== EIF4A2 (ATP-dependent RNA helicase), Equus caballus [A0A9L0RLT1] ==

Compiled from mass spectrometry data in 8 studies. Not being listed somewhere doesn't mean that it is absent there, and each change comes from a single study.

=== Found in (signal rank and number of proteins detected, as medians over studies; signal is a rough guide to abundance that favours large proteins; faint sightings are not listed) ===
endometrium [no. 140 of 2000 (1 study)]
articular cartilage [no. 250 of 3000 (1 study)]
right ventricle [no. 590 of 4600 (1 study)]
myofibroblasts [no. 690 of 3200 (1 study)]
left atrium [no. 710 of 3100 (3 studies, 560 to 1100)]
dental pulp [no. 390 of 880 (1 study)]
right atrium [no. 830 of 3900 (2 studies, 460 to 1200)]
left ventricle [no. 1000 of 3600 (2 studies, 580 to 1500)]
superficial digital flexor tendon [no. 2000 of 4600 (1 study)]
deep digital flexor tendon [no. 2000 of 3900 (1 study)]
common digital extensor tendon [no. 2100 of 3800 (1 study)]